**NCU08390 – N-acetyltransferase domain-containing protein, Neurospora crassa**

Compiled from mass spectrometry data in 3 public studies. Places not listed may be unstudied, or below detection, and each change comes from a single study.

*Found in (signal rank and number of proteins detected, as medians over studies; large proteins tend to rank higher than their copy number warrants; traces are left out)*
* cultured cells | rank 820 of 3200 (2 studies, 590 to 1000)
* conidia | rank 1000 of 3600 (1 study)
* mycelium | rank 1000 of 3600 (1 study)